Homo sapiens HYOU1, Hypoxia up-regulated protein 1 (entries 1 to 264 of 1320)

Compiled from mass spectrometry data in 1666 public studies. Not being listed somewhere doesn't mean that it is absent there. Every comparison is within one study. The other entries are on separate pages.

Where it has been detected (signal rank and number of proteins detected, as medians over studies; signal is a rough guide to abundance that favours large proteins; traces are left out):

- RC-K8 cells [#20 of 7800 (1 study)]
- JJN-3 cells [#31 of 8400 (1 study)]
- NCI-H929 cells [#32 of 8500 (1 study)]
- naive pluripotent stem cells [#23 of 4300 (1 study)]
- Huh7 cells (Homo sapiens with SARS coronavirus) [#31 of 6500 (1 study)]
- hepatic progenitor cells [#24 of 3400 (1 study)]
- HBLAK cells [#21 of 2400 (1 study)]
- differentiated neural progenitor cells [#36 of 5900 (1 study)]
- KMS-34 cells [#36 of 4700 (1 study)]
- SU.86.86 cells [#50 of 7900 (1 study)]
- mammary epithelial and breast cancer cell lines [#38 of 4300 (1 study)]
- cultured breast cell line [#49 of 6900 (1 study)]
- TT cells [#54 of 8100 (1 study)]
- iPSC-derived neural cells [#55 of 8300 (1 study)]
- N/TERT-1 keratinocytes [#66 of 6900 (1 study)]
- BPH1 cells [#32 of 1600 (1 study)]
- HFFF2 cells (Homo sapiens with Human betaherpesvirus 5) [#68 of 6800 (1 study)]
- Huh7 cells (Homo sapiens with MERS coronavirus) [#69 of 6900 (1 study)]
- astrocytes (Homo sapiens with Human immunodeficiency virus 1 with Severe acute respiratory syndrome coronavirus 2) [#63 of 5600 (1 study)]
- COR-L24 cells [#78 of 8500 (1 study)]
- oocytes [#38 of 1900 (1 study)]
- fibroblasts (Homo sapiens with human cytomegalovirus) [#73 of 6600 (1 study)]
- MKN cells [#43 of 2200 (1 study)]
- pancreatic duct-like organoids [#66 of 5200 (2 studies, 42 to 91)]
- iPSC-derived cardioids [#63 of 4600 (1 study)]
- MKN45 cells [#46 of 2400 (1 study)]
- astrocytes (Homo sapiens with Severe acute respiratory syndrome coronavirus 2) [#72 of 5600 (1 study)]
- NCI-H1568 cells [#82 of 7200 (1 study)]
- ME-1 cells [#75 of 5800 (1 study)]
- iPSC-derived neuronal cells [#87 of 7600 (1 study)]
- SCC13 cells [#66 of 4400 (1 study)]
- HLE-B3 cells [#69 of 4600 (1 study)]
- WM239A cells [#87 of 7200 (1 study)]
- Hs 578T cells [#78 of 5600 (2 studies, 58 to 97)]
- stem cell-derived cerebral organoids [#78 of 5600 (1 study)]
- bladder cancer cell lines [#73 of 4900 (1 study)]
- RPMI-8226 cells [#74 of 4900 (3 studies, 35 to 170)]
- pancreas [#64 of 3600 (6 studies, 52 to 460)]
- H4 cells [#77 of 5100 (1 study)]
- HepAD38 cells [#72 of 4400 (1 study)]
- iPSC-derived astrocytes (Homo sapiens with JC polyomavirus) [#100 of 7600 (1 study)]
- THP-1 macrophages (Homo sapiens with Vaccinia virus) [#98 of 7200 (1 study)]
- luminal progenitor cells [#91 of 5800 (1 study)]
- KBM-7 cells [#100 of 7500 (1 study)]
- MCF7 and T47D cells [#110 of 7400 (1 study)]
- hepatic stellate cells [#99 of 6400 (1 study)]
- RD cells (Homo sapiens with Enterovirus A71) [#63 of 2600 (1 study)]
- gastric cancer cell lines [#110 of 7500 (1 study)]
- NCI-H660 cells [#120 of 9500 (1 study)]
- RERF-LC-KJ cells [#73 of 3300 (1 study)]
- bone marrow stromal stem cells [#79 of 3700 (1 study)]
- testis [#82 of 3900 (2 studies, 65 to 99)]
- Hep3B2.1-7 cells [#110 of 6600 (1 study)]
- embryoid bodies [#110 of 7200 (1 study)]
- pancreatic islets [#92 of 4700 (3 studies, 53 to 260)]
- iPSC-derived endothelial cells [#110 of 6700 (1 study)]
- giant cell tumor of bone cells [#120 of 7000 (1 study)]
- hESC-derived organoids [#120 of 7200 (1 study)]
- HEL92.1.7 cells [#110 of 5800 (1 study)]
- SW1463 cells [#130 of 8600 (1 study)]
- kidney tubular epithelial cells [#140 of 9200 (1 study)]
- lymphoblastoid cells [#86 of 3600 (2 studies, 72 to 100)]
- valve interstitial cells [#130 of 7600 (1 study)]
- THP-1 cells (Homo sapiens with Mycobacterium marinum) [#80 of 3100 (1 study)]
- osteosarcoma cells [#120 of 7100 (1 study)]
- cultured cancer cells [#130 of 8300 (1 study)]
- liver spheroids [#90 of 3700 (2 studies, 51 to 130)]
- fibroblasts (Homo sapiens with Human betaherpesvirus 5) [#120 of 6900 (1 study)]
- circulating osteoprogenitor cells [#81 of 2900 (1 study)]
- GP2d cells [#120 of 6200 (1 study)]
- DKFZ-BT66 cells [#120 of 5700 (1 study)]
- SNU-C5 cells (Homo sapiens with Escherichia coli) [#150 of 9100 (1 study)]
- MKL-1 cells (Homo sapiens with Merkel cell polyomavirus) [#97 of 3900 (1 study)]
- GAMG cells [#130 of 7000 (2 studies, 100 to 160)]
- pericytes (Homo sapiens with Severe acute respiratory syndrome coronavirus 2) [#130 of 6500 (1 study)]
- RH36 cells [#100 of 4300 (1 study)]
- LS1034 cells [#140 of 7900 (1 study)]
- A-498 cells [#140 of 7400 (1 study)]
- iPSC-derived cardiac cells [#130 of 6800 (1 study)]
- acute myeloid leukemia cells [#110 of 4300 (1 study)]
- DKFZ-BT40 cells [#120 of 5600 (1 study)]
- urothelial cells [#140 of 7500 (1 study)]
- SNU-C5 cells [#150 of 8000 (1 study)]
- urothelial cells (Homo sapiens with BK polyomavirus) [#140 of 7500 (1 study)]
- Huh7 cells (Homo sapiens with Severe acute respiratory syndrome coronavirus 2) [#130 of 5900 (2 studies, 39 to 220)]
- internal thoracic artery endothelial cells [#91 of 3000 (1 study)]
- HFFF-TERT fibroblasts (Homo sapiens with Human betaherpesvirus 5) [#140 of 7000 (2 studies, 120 to 160)]
- embryonic stem cells [#140 of 7100 (6 studies, 65 to 510)]
- SF188 cells [#89 of 2800 (1 study)]
- T2 cells [#120 of 4700 (1 study)]
- pericytes (Homo sapiens with Human immunodeficiency virus 1 with Severe acute respiratory syndrome coronavirus 2) [#140 of 6500 (1 study)]
- pleura [#130 of 5500 (1 study)]
- KYSE-270 cells [#160 of 8300 (1 study)]
- Calu-3 cells [#150 of 7400 (2 studies, 94 to 210)]
- NCH82 cells [#91 of 2600 (1 study)]
- N/TERT keratinocytes [#120 of 4700 (1 study)]
- SaOS-2 cells [#150 of 7000 (1 study)]
- H1792 cells [#98 of 2900 (1 study)]
- MM.1S cells [#140 of 5600 (8 studies, middle half 98 to 220)]
- pancreatic neuroendocrine neoplasm [#150 of 7000 (1 study)]
- retinal pigment epithelium [#160 of 7100 (1 study)]
- 1BR3-hTERT cells [#160 of 7400 (1 study)]
- cancer cell lines [#160 of 6900 (2 studies, 130 to 180)]
- dermal lymphatic endothelial cells [#130 of 4600 (1 study)]
- OKF6/TERT1 cells [#120 of 4100 (1 study)]
- aortic smooth muscle cells [#140 of 5300 (1 study)]
- NCM460 cells [#70 of 1300 (1 study)]
- PLB-985 cells [#150 of 5900 (1 study)]
- cervical squamous cell carcinoma cells [#160 of 6300 (1 study)]
- AMO-1 cells [#120 of 3900 (2 studies, 120 to 130)]
- iPSC-derived podocytes [#120 of 3400 (1 study)]
- brain microvascular endothelial cells [#140 of 4900 (5 studies, 140 to 460)]
- A673 cells [#150 of 5900 (2 studies, 110 to 200)]
- BT-20 cells [#160 of 6000 (2 studies, 64 to 250)]
- pancreatic cancer cell lines [#120 of 3500 (1 study)]
- brainstem organoids [#110 of 3000 (1 study)]
- pericytes [#170 of 6500 (1 study)]
- VM-Cub-1 cells [#100 of 2400 (1 study)]
- proximal tubular epithelial cells [#170 of 6400 (1 study)]
- ABC-1 cells [#120 of 3300 (1 study)]
- stem cell-derived islets [#140 of 4700 (1 study)]
- Calu-3 cells (Homo sapiens with Severe acute respiratory syndrome coronavirus 2) [#180 of 7400 (4 studies, 140 to 620)]
- hepatocyte-like cells [#120 of 3300 (1 study)]
- HFF-1 cells (Homo sapiens with Human betaherpesvirus 5) [#150 of 5100 (1 study)]
- 2-cell embryo [#170 of 6100 (1 study)]
- SW480 and SW620 cells [#130 of 3700 (1 study)]
- CHME3 cells [#130 of 3800 (1 study)]
- LP-1 cells [#200 of 8100 (1 study)]
- HFFF-TERT fibroblasts (Homo sapiens with human cytomegalovirus) [#170 of 5800 (1 study)]
- SW1990 cells [#180 of 7000 (1 study)]
- HCA2 fibroblasts [#97 of 2000 (1 study)]
- myospheres [#110 of 2500 (1 study)]
- ACH-3P cells [#110 of 2600 (1 study)]
- HUVEC [#170 of 6000 (7 studies, 48 to 400)]
- MDA-MB-468 cells [#170 of 6200 (4 studies, 170 to 210)]
- urothelial tumor cells [#140 of 3700 (1 study)]
- SGBS preadipocytes [#110 of 2600 (1 study)]
- low-density neutrophils [#130 of 3200 (1 study)]
- HepG2 cells [#170 of 5700 (22 studies, middle half 76 to 270)]
- midbrain organoids [#150 of 4400 (2 studies, 130 to 160)]
- low-grade serous ovarian carcinoma cell lines [#170 of 5500 (1 study)]
- urothelial tumoroids [#140 of 3800 (1 study)]
- Caco-2 cells (Homo sapiens with Severe acute respiratory syndrome coronavirus 2) [#160 of 5100 (4 studies, 120 to 180)]
- RMG-1 cells [#120 of 2500 (1 study)]
- breast cell lines [#110 of 2300 (1 study)]
- ovarian clear cell carcinoma cells [#180 of 6100 (1 study)]
- T47D cells [#150 of 4300 (8 studies, middle half 110 to 230)]
- Mono-Mac-6 cells [#180 of 6000 (1 study)]
- fibroblasts (Homo sapiens with Murine respirovirus) [#200 of 7300 (1 study)]
- Ewing sarcoma cells [#200 of 7300 (1 study)]
- ERα-CALUX cells [#160 of 4700 (1 study)]
- HFFF2 cells [#190 of 6700 (1 study)]
- U251 cells [#180 of 5400 (3 studies, 140 to 470)]
- 293T cells (Homo sapiens with Severe acute respiratory syndrome coronavirus 2) [#210 of 7600 (1 study)]
- BT40 cells [#160 of 4600 (1 study)]
- LNCaP cells [#170 of 5000 (8 studies, middle half 100 to 340)]
- tumor-associated macrophages [#160 of 4700 (2 studies, 81 to 240)]
- BT-549 cells [#180 of 5900 (4 studies, 50 to 330)]
- neural stem cells [#220 of 8400 (2 studies, 200 to 240)]
- granulosa cells [#150 of 4000 (4 studies, 48 to 340)]
- induced pluripotent stem cells [#200 of 7000 (20 studies, middle half 160 to 350)]
- cortical organoids [#170 of 4800 (5 studies, 54 to 420)]
- germinal vesicle oocytes [#190 of 6000 (1 study)]
- HL-60 cells [#160 of 4600 (6 studies, 57 to 720)]
- TEX cells [#200 of 6800 (1 study)]
- Kasumi-1 cells [#160 of 4500 (3 studies, 81 to 190)]
- KM12L4a cells [#180 of 5600 (1 study)]
- NUGC-4 cells [#120 of 2300 (1 study)]
- HMy2.C1R cells [#220 of 7700 (1 study)]
- 1321N1 cells [#260 of 11000 (1 study)]
- SK-MEL-28 cells [#210 of 7000 (2 studies, 190 to 230)]
- SUIT-2.028 cells [#110 of 1700 (1 study)]
- ARPE-19 cells [#210 of 6600 (2 studies, 110 to 300)]
- SW1710 cells [#130 of 2500 (1 study)]
- NB1 cells [#230 of 8300 (2 studies, 60 to 400)]
- OVSAHO cells [#180 of 5000 (1 study)]
- PNT1A cells [#190 of 5300 (1 study)]
- HMC3 cells [#230 of 8100 (2 studies)]
- HFFF-TERT fibroblasts [#210 of 6900 (2 studies, 200 to 230)]
- SD-1 cells [#200 of 5700 (1 study)]
- LNCaP AI cells [#210 of 6700 (1 study)]
- patient-derived tumoroids [#210 of 6600 (1 study)]
- KG-1a cells [#200 of 6000 (1 study)]
- MDA-MB-435 cells [#120 of 2000 (1 study)]
- dermal interstitial fluid [#94 of 1300 (1 study)]
- 451Lu cells [#160 of 4000 (1 study)]
- 3D bone model [#150 of 3300 (1 study)]
- cholangiocytes [#230 of 7500 (1 study)]
- OCI-Ly1 cells [#240 of 7900 (1 study)]
- UPMM3 cells [#150 of 3200 (1 study)]
- liver sinusoidal endothelial cells [#220 of 6800 (1 study)]
- MM6 cells [#200 of 5900 (1 study)]
- pancreatic cancer cells [#210 of 6300 (3 studies, 60 to 640)]
- Mast97 cells [#250 of 8700 (1 study)]
- UM-UC-3 cells [#170 of 4100 (2 studies, 92 to 250)]
- U1 cells (Homo sapiens with Human immunodeficiency virus 1) [#210 of 6400 (1 study)]
- placenta barrier model [#220 of 7000 (1 study)]
- C-28/I2 cells [#170 of 3800 (1 study)]
- dermal microvascular endothelial cells [#220 of 6700 (2 studies, 68 to 370)]
- D283 Med cells [#260 of 9600 (1 study)]
- HSMM-C3 cells [#180 of 4100 (1 study)]
- SiHa cells (Homo sapiens with Human papillomavirus type 16) [#170 of 3900 (1 study)]
- HFF cells infected with parasites (Toxoplasma gondii with Homo sapiens) [#170 of 4000 (1 study)]
- T-ALL cells [#190 of 4800 (2 studies, 94 to 290)]
- GSC456 glioblastoma stem cells [#230 of 7000 (1 study)]
- NALM-6 cells [#250 of 8100 (1 study)]
- VCaP cells [#220 of 6300 (2 studies, 210 to 230)]
- Panc 10.05 cells [#200 of 5500 (1 study)]
- PC-3 cells [#210 of 5800 (10 studies, middle half 140 to 300)]
- MEL202 R625G-DEG cells [#250 of 7900 (1 study)]
- MelJuSo cells [#200 of 5000 (2 studies, 180 to 220)]
- iPSC-derived neurons [#230 of 6800 (6 studies, 110 to 290)]
- renal proximal tubular epithelial cells (Homo sapiens with BK polyomavirus) [#240 of 7500 (1 study)]
- myoblasts (Homo sapiens with Zika virus) [#160 of 3300 (1 study)]
- SET-2 cells [#220 of 5900 (1 study)]
- SK-N-SH cells (Homo sapiens with Severe acute respiratory syndrome coronavirus 2) [#190 of 4600 (1 study)]
- HFFF-TERT fibroblasts (Homo sapiens with Vaccinia virus) [#240 of 6900 (2 studies, 230 to 240)]
- enteroids [#230 of 6300 (1 study)]
- MDA-MB-231-LM2 cells [#220 of 5600 (1 study)]
- Patu-T cells [#150 of 2800 (1 study)]
- MD55A3 cells [#250 of 7700 (1 study)]
- WPMY-1 cells [#160 of 3100 (1 study)]
- renal proximal tubular epithelial cells [#250 of 7500 (1 study)]
- iPS cells [#170 of 3400 (5 studies, 96 to 630)]
- endothelial cells [#150 of 2700 (2 studies, 100 to 200)]
- iPSC-derived myoblasts [#220 of 5700 (1 study)]
- SKM-1 cells [#230 of 6000 (1 study)]
- hTERT RPE-1 cells [#250 of 7100 (3 studies, 120 to 610)]
- VL-17A cells [#230 of 6100 (1 study)]
- neural progenitor cells [#230 of 5700 (5 studies, 170 to 770)]
- C1R cells [#140 of 2200 (1 study)]
- 1411H cells [#140 of 2100 (1 study)]
- blood outgrowth endothelial cells [#280 of 8300 (1 study)]
- A375 cells [#230 of 5600 (16 studies, middle half 180 to 420)]
- induced hepatocytes [#230 of 5900 (1 study)]
- ovarian tumor [#260 of 7300 (3 studies, 240 to 440)]
- sperm [#180 of 3300 (8 studies, middle half 70 to 300)]
- NB4 cells [#220 of 4900 (2 studies, 210 to 220)]
- intestinal epithelial cell monolayers [#230 of 5500 (1 study)]
- MOLT-4 cells [#230 of 5600 (2 studies, 220 to 240)]
- bone marrow mesenchymal stem cells [#200 of 4000 (3 studies, 170 to 910)]
- NCI-H23 cells [#230 of 5400 (2 studies, 130 to 330)]
- UPMM2 cells [#170 of 3000 (1 study)]
- THP-1 cells (Homo sapiens with Semliki Forest virus) [#220 of 4900 (1 study)]
- coronary artery smooth muscle cells [#190 of 3600 (2 studies, 140 to 240)]
- BeWo b30 cells [#200 of 4000 (1 study)]
- PL-21 cells [#240 of 5700 (1 study)]
- SUM159PT cells [#230 of 5600 (6 studies, 140 to 900)]
- THP-1 macrophages [#220 of 4800 (10 studies, middle half 140 to 390)]
- tumor [#250 of 6200 (1 study)]
- pancreatic β-like cell spheroids [#150 of 2400 (1 study)]
- bone marrow plasma cells [#200 of 3900 (1 study)]
- NT2-D1 cells [#220 of 4800 (1 study)]
- aortic endothelial cells [#250 of 6100 (2 studies, 110 to 390)]
- Ewing sarcoma xenograft tumors (Homo sapiens with Mus musculus) [#240 of 5600 (1 study)]
- pluripotent stem cell-derived neurons [#210 of 4100 (1 study)]
- THP-1 cells [#220 of 4400 (19 studies, middle half 140 to 320)]
- cortical neurons [#150 of 2200 (1 study)]
- cardiac endothelial cells [#300 of 8400 (1 study)]
- craniopharyngioma [#200 of 3600 (1 study)]
- MDA-MB-231 cells [#210 of 4100 (38 studies, middle half 140 to 330)]
- OMM2.3 cells [#190 of 3300 (1 study)]
- H226 cells [#190 of 3100 (1 study)]
- pancreatic tumor epithelium [#190 of 3200 (1 study)]